Serine/arginine-rich splicing factor 2 (BV898_02344), Hypsibius exemplaris [A0A1W0X7U3]

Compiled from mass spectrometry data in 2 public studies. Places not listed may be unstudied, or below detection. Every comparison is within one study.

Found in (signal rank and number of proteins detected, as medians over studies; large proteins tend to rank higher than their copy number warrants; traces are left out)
  whole organism | #140 of 2700 (1 study)
  whole body | #420 of 2000 (1 study)

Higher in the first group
  500 Gy gamma irradiation with 18 h recovery vs untreated [whole adult Hypsibius exemplaris tardigrades]: 2.2x (n=3)